== Ketogenic LCT diet versus control diet in WM3000 melanoma xenograft tumors in mice ==

WM3000 is an NRAS-mutant human melanoma cell line, grown here as xenografts in immunocompromised mice. Once tumors were established, the mice were fed a control diet or a ketogenic diet based on long-chain triglycerides, which is very high in fat and low in carbohydrate. Whole tumors were analysed with a targeted panel of amino acids, amines, organic acids and fatty acids.

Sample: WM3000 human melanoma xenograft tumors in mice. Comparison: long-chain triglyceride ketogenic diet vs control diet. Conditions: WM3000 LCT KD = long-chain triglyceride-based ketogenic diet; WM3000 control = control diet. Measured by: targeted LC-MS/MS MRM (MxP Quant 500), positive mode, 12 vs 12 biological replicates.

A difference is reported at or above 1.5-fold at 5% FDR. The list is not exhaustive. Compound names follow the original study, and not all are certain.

Of 69 compounds tested, 5 were higher and 10 lower in “WM3000 LCT KD” than in “WM3000 control”.

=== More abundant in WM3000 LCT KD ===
3-Aminobutyric acid: 39x, 12/12 agree, q=1e-15; Betaine: 6.3x, 12/12 agree, q=6e-08; 1-Methylhistidine: 2.1x, 12/12 agree, q=4e-07; 5-Aminopentanoic acid: 2x, 10/12 agree, q=0.01; DHA: 1.7x, 12/12 agree, q=0.02.

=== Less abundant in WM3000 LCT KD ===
p-Cresol sulfate: 4x, 9/10 agree, q=0.005; FA 21:1: 1.9x, 12/12 agree, q=0.007; Threonine: 1.9x, 12/12 agree, q=1e-06; Homoarginine: 1.8x, 12/12 agree, q=0.0001; Tryptophan: 1.7x, 12/12 agree, q=4e-07; Serotonin: 1.7x, 12/12 agree, q=0.003; Lysine: 1.6x, 12/12 agree, q=7e-08; Alanine: 1.6x, 12/12 agree, q=0.002; Sarcosine: 1.6x, 11/12 agree, q=0.007; 2-Aminoadipic acid: 1.5x, 10/12 agree, q=0.01.

Besides the large rise in 3-aminobutyric acid and betaine, several essential amino acids fall, including threonine, lysine and tryptophan. p-Cresol sulfate, a product of gut bacteria, also falls, which fits a diet-driven change in the microbiota rather than in the tumor itself.